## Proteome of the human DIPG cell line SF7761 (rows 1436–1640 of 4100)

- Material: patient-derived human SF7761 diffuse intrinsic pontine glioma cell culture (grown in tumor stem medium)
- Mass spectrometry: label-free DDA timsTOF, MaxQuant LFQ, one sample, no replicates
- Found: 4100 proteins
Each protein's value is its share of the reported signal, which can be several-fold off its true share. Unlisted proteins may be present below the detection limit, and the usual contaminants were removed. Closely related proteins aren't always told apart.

- ATP1A2 – Sodium/potassium-transporting ATPase subunit alpha-2: 0.013%
- KYAT3 – Kynurenine--oxoglutarate transaminase 3: 0.013%
- CORO7 – Coronin-7: 0.013%
- ARMCX3 – Armadillo repeat-containing X-linked protein 3: 0.013%
- NANS – N-acetylneuraminate-9-phosphate synthase: 0.013%
- GNAI1 – Guanine nucleotide-binding protein G(i) subunit alpha-1: 0.013%
- GNA13 – Guanine nucleotide-binding protein subunit alpha-13: 0.013%
- PABPN1 – Polyadenylate-binding protein 2: 0.013%
- NRBP1 – Nuclear receptor-binding protein: 0.013%
- PRKACB – cAMP-dependent protein kinase catalytic subunit beta: 0.013%
- RAB31 – Ras-related protein Rab-31: 0.013%
- TMT1B – Thiol S-methyltransferase TMT1B: 0.013%
- POGZ – Pogo transposable element with ZNF domain: 0.013%
- COQ7 – NADPH-dependent 3-demethoxyubiquinone 3-hydroxylase, mitochondrial: 0.013%
- VAC14 – Protein VAC14 homolog: 0.013%
- ITGB8 – Integrin beta-8: 0.013%
- UROD – Uroporphyrinogen decarboxylase: 0.013%
- HIGD1A – HIG1 domain family member 1A, mitochondrial: 0.013%
- KYAT1 – Kynurenine--oxoglutarate transaminase 1: 0.013%
- MRPL38 – Large ribosomal subunit protein mL38: 0.013%
- PGM2 – Phosphopentomutase: 0.013%
- RAB8B – Ras-related protein Rab-8B: 0.013%
- PCMT1 – Protein-L-isoaspartate(D-aspartate) O-methyltransferase: 0.013%
- SNX1 – Sorting nexin-1: 0.013%
- CTR9 – RNA polymerase-associated protein CTR9 homolog: 0.013%
- CADM1 – Cell adhesion molecule 1: 0.013%
- NDUFAF4 – NADH dehydrogenase [ubiquinone] 1 alpha subcomplex assembly factor 4: 0.013%
- ACAA2 – 3-ketoacyl-CoA thiolase, mitochondrial: 0.013%
- IFIT5 – Interferon-induced protein with tetratricopeptide repeats 5: 0.013%
- FARP1 – FERM, ARHGEF and pleckstrin domain-containing protein 1: 0.013%
- DPYSL4 – Dihydropyrimidinase-related protein 4: 0.013%
- RAB21 – Ras-related protein Rab-21: 0.013%
- PPP5C – Serine/threonine-protein phosphatase 5: 0.013%
- SCRIB – Protein scribble homolog: 0.013%
- NCAPD2 – Condensin complex subunit 1: 0.013%
- PRPF6 – Pre-mRNA-processing factor 6: 0.013%
- AIMP1 – Aminoacyl tRNA synthase complex-interacting multifunctional protein 1: 0.013%
- NDUFB6 – NADH dehydrogenase [ubiquinone] 1 beta subcomplex subunit 6: 0.013%
- LMAN1 – Protein ERGIC-53: 0.013%
- CRTAP – Cartilage-associated protein: 0.013%
- SRSF11 – Serine/arginine-rich splicing factor 11: 0.013%
- STRN – Striatin: 0.013%
- USP10 – Ubiquitin carboxyl-terminal hydrolase 10: 0.013%
- XPOT – Exportin-T: 0.013%
- TIMM50 – Mitochondrial import inner membrane translocase subunit TIM50: 0.013%
- AGPAT1 – 1-acyl-sn-glycerol-3-phosphate acyltransferase alpha: 0.013%
- AP2A2 – AP-2 complex subunit alpha-2: 0.013%
- A2M – Alpha-2-macroglobulin: 0.013%
- ITGA6 – Integrin alpha-6: 0.013%
- TBL1XR1 – F-box-like/WD repeat-containing protein TBL1XR1: 0.013%
- UBE2O – (E3-independent) E2 ubiquitin-conjugating enzyme: 0.013%
- SPCS3 – Signal peptidase complex subunit 3: 0.013%
- SACM1L – Phosphatidylinositol-3-phosphatase SAC1: 0.013%
- NDC1 – Nucleoporin NDC1: 0.013%
- PRPS2 – Ribose-phosphate pyrophosphokinase 2: 0.013%
- IGFBP2 – Insulin-like growth factor-binding protein 2: 0.013%
- CDK2 – Cyclin-dependent kinase 2: 0.013%
- MRPL1 – Large ribosomal subunit protein uL1m: 0.013%
- GLIPR2 – Golgi-associated plant pathogenesis-related protein 1: 0.013%
- COPZ1 – Coatomer subunit zeta-1: 0.013%
- TMEM70 – Transmembrane protein 70, mitochondrial: 0.013%
- ARMC1 – Armadillo repeat-containing protein 1: 0.013%
- MYDGF – Myeloid-derived growth factor: 0.013%
- MICOS10 – MICOS complex subunit MIC10: 0.013%
- EIF2A – Eukaryotic translation initiation factor 2A: 0.013%
- MRPL21 – Large ribosomal subunit protein bL21m: 0.013%
- PPP1R10 – Serine/threonine-protein phosphatase 1 regulatory subunit 10: 0.013%
- PDCL3 – Phosducin-like protein 3: 0.013%
- SEPHS1 – Selenide, water dikinase 1: 0.013%
- EIF4E2 – Eukaryotic translation initiation factor 4E type 2: 0.013%
- PIGO – GPI ethanolamine phosphate transferase 3, catalytic subunit: 0.013%
- UBE2D3/UBE2D2 – Ubiquitin-conjugating enzyme E2 D3: 0.013%
- P3H4 – Endoplasmic reticulum protein SC65: 0.013%
- TIGAR – Fructose-2,6-bisphosphatase TIGAR: 0.013%
- EHHADH – Peroxisomal bifunctional enzyme: 0.013%
- PRKCA – Protein kinase C alpha type: 0.013%
- PSMD12 – 26S proteasome non-ATPase regulatory subunit 12: 0.012%
- PTMA – Prothymosin alpha: 0.012%
- RPRD1B – Regulation of nuclear pre-mRNA domain-containing protein 1B: 0.012%
- GRSF1 – G-rich sequence factor 1: 0.012%
- SPC25 – Kinetochore protein Spc25: 0.012%
- ATP6AP1 – V-type proton ATPase subunit S1: 0.012%
- ZFPL1 – Zinc finger protein-like 1: 0.012%
- ANXA7 – Annexin A7: 0.012%
- COL6A1 – Collagen alpha-1(VI) chain: 0.012%
- ALCAM – CD166 antigen: 0.012%
- TBRG4 – FAST kinase domain-containing protein 4: 0.012%
- ABI2 – Abl interactor 2: 0.012%
- MICAL1 – [F-actin]-monooxygenase MICAL1: 0.012%
- ABCF2 – ATP-binding cassette sub-family F member 2: 0.012%
- MTDH – Protein LYRIC: 0.012%
- SEC61B – Protein transport protein Sec61 subunit beta: 0.012%
- PCCB – Propionyl-CoA carboxylase beta chain, mitochondrial: 0.012%
- CLASP1 – CLIP-associating protein 1: 0.012%
- CYRIA – CYFIP-related Rac1 interactor A: 0.012%
- NUP54 – Nucleoporin p54: 0.012%
- AP1B1 – AP-1 complex subunit beta-1: 0.012%
- SELENOI – Ethanolaminephosphotransferase 1: 0.012%
- HSDL1 – Inactive hydroxysteroid dehydrogenase-like protein 1: 0.012%
- NIBAN1 – Protein Niban 1: 0.012%
- NFS1 – Cysteine desulfurase: 0.012%
- ABCE1 – ATP-binding cassette sub-family E member 1: 0.012%
- SH3BP4 – SH3 domain-binding protein 4: 0.012%
- SPARC – SPARC: 0.012%
- SMPD4 – Sphingomyelin phosphodiesterase 4: 0.012%
- CALD1 – Caldesmon: 0.012%
- THRAP3 – Thyroid hormone receptor-associated protein 3: 0.012%
- ALDH1L2 – Mitochondrial 10-formyltetrahydrofolate dehydrogenase: 0.012%
- FLAD1 – FAD synthase: 0.012%
- RAVER1 – Ribonucleoprotein PTB-binding 1: 0.012%
- PRPF3 – U4/U6 small nuclear ribonucleoprotein Prp3: 0.012%
- CDK5RAP3 – CDK5 regulatory subunit-associated protein 3: 0.012%
- ADSS2 – Adenylosuccinate synthetase isozyme 2: 0.012%
- ELOB – Elongin-B: 0.012%
- SEC24B – Protein transport protein Sec24B: 0.012%
- RECQL – ATP-dependent DNA helicase Q1: 0.012%
- CDH2 – Cadherin-2: 0.012%
- PRKACA – cAMP-dependent protein kinase catalytic subunit alpha: 0.012%
- ARID1A – AT-rich interactive domain-containing protein 1A: 0.012%
- IRF2BPL – Probable E3 ubiquitin-protein ligase IRF2BPL: 0.012%
- MAOA – Amine oxidase [flavin-containing] A: 0.012%
- NIBAN2 – Protein Niban 2: 0.012%
- FMNL2 – Formin-like protein 2: 0.012%
- TTLL12 – Tubulin--tyrosine ligase-like protein 12: 0.012%
- RIC8A – Chaperone Ric-8A: 0.012%
- ETF1 – Eukaryotic peptide chain release factor subunit 1: 0.012%
- LYPLAL1 – Lysophospholipase-like protein 1: 0.012%
- CNOT1 – CCR4-NOT transcription complex subunit 1: 0.012%
- PDLIM5 – PDZ and LIM domain protein 5: 0.012%
- MAVS – Mitochondrial antiviral-signaling protein: 0.012%
- NLN – Neurolysin, mitochondrial: 0.012%
- EIF2B4 – Translation initiation factor eIF2B subunit delta: 0.012%
- XRN2 – 5'-3' exoribonuclease 2: 0.012%
- TSNAX – Translin-associated protein X: 0.012%
- POLR2H – DNA-directed RNA polymerases I, II, and III subunit RPABC3: 0.012%
- RBM12 – RNA-binding protein 12: 0.012%
- CTSA – Lysosomal protective protein: 0.012%
- RTL8C/RTL8B – Retrotransposon Gag-like protein 8C: 0.012%
- SF3B4 – Splicing factor 3B subunit 4: 0.012%
- YLPM1 – YLP motif-containing protein 1: 0.012%
- RNPEP – Aminopeptidase B: 0.012%
- SH3GL1 – Endophilin-A2: 0.012%
- AP1M1 – AP-1 complex subunit mu-1: 0.012%
- ACBD3 – Golgi resident protein GCP60: 0.012%
- TIMM44 – Mitochondrial import inner membrane translocase subunit TIM44: 0.012%
- SMARCD3 – SWI/SNF-related matrix-associated actin-dependent regulator of chromatin subfamily D member 3: 0.012%
- AHSA1 – Activator of 90 kDa heat shock protein ATPase homolog 1: 0.012%
- MMP14 – Matrix metalloproteinase-14: 0.012%
- ALDH2 – Aldehyde dehydrogenase, mitochondrial: 0.012%
- NELFE – Negative elongation factor E: 0.012%
- ERGIC2 – Endoplasmic reticulum-Golgi intermediate compartment protein 2: 0.012%
- COPS8 – COP9 signalosome complex subunit 8: 0.012%
- FAM98A – Protein FAM98A: 0.012%
- PIGK – GPI-anchor transamidase: 0.012%
- BDH2 – Dehydrogenase/reductase SDR family member 6: 0.012%
- RALA – Ras-related protein Ral-A: 0.012%
- PSMD4 – 26S proteasome non-ATPase regulatory subunit 4: 0.012%
- LRIG1 – Leucine-rich repeats and immunoglobulin-like domains protein 1: 0.012%
- LGMN – Legumain: 0.012%
- HSD17B7 – 3-keto-steroid reductase/17-beta-hydroxysteroid dehydrogenase 7: 0.012%
- VWA8 – von Willebrand factor A domain-containing protein 8: 0.012%
- PPOX – Protoporphyrinogen oxidase: 0.012%
- SGPL1 – Sphingosine-1-phosphate lyase 1: 0.012%
- GNAQ – Guanine nucleotide-binding protein G(q) subunit alpha: 0.012%
- CDC37 – Hsp90 co-chaperone Cdc37: 0.012%
- PNKP – Bifunctional polynucleotide phosphatase/kinase: 0.012%
- PPP1R8 – Nuclear inhibitor of protein phosphatase 1: 0.012%
- CELF2 – CUGBP Elav-like family member 2: 0.012%
- HNRNPLL – Heterogeneous nuclear ribonucleoprotein L-like: 0.012%
- CPSF6 – Cleavage and polyadenylation specificity factor subunit 6: 0.012%
- GYS1 – Glycogen [starch] synthase, muscle: 0.012%
- SMARCE1 – SWI/SNF-related matrix-associated actin-dependent regulator of chromatin subfamily E member 1: 0.012%
- UBA6 – Ubiquitin-like modifier-activating enzyme 6: 0.011%
- AGL – Glycogen debranching enzyme: 0.011%
- EIF3H – Eukaryotic translation initiation factor 3 subunit H: 0.011%
- UBR4 – E3 ubiquitin-protein ligase UBR4: 0.011%
- SMC4 – Structural maintenance of chromosomes protein 4: 0.011%
- NDRG3 – Protein NDRG3: 0.011%
- SUCLG2 – Succinate--CoA ligase [GDP-forming] subunit beta, mitochondrial: 0.011%
- ABCB7 – Iron-sulfur clusters transporter ABCB7, mitochondrial: 0.011%
- CNBP – CCHC-type zinc finger nucleic acid binding protein: 0.011%
- GM2A – Ganglioside GM2 activator: 0.011%
- CNP – 2',3'-cyclic-nucleotide 3'-phosphodiesterase: 0.011%
- BTF3L4 – Transcription factor BTF3 homolog 4: 0.011%
- TMEM126A – Transmembrane protein 126A: 0.011%
- TOR1A – Torsin-1A: 0.011%
- PTDSS2 – Phosphatidylserine synthase 2: 0.011%
- PRPSAP1 – Phosphoribosyl pyrophosphate synthase-associated protein 1: 0.011%
- EIF2AK2 – Interferon-induced, double-stranded RNA-activated protein kinase: 0.011%
- SF3A2 – Splicing factor 3A subunit 2: 0.011%
- APOOL – MICOS complex subunit MIC27: 0.011%
- DNM1L – Dynamin-1-like protein: 0.011%
- DDX42 – ATP-dependent RNA helicase DDX42: 0.011%
- DDRGK1 – DDRGK domain-containing protein 1: 0.011%
- PCCA – Propionyl-CoA carboxylase alpha chain, mitochondrial: 0.011%
- ANXA4 – Annexin A4: 0.011%
- ARL8B – ADP-ribosylation factor-like protein 8B: 0.011%
- DOP1B – Protein DOP1B: 0.011%
- HEATR5B – HEAT repeat-containing protein 5B: 0.011%
- SYMPK – Symplekin: 0.011%
- PSPH – Phosphoserine phosphatase: 0.011%
- SDF2 – Stromal cell-derived factor 2: 0.011%
- EIF3K – Eukaryotic translation initiation factor 3 subunit K: 0.011%
- COX6B1 – Cytochrome c oxidase subunit 6B1: 0.011%
- ACOX3 – Peroxisomal acyl-coenzyme A oxidase 3: 0.011%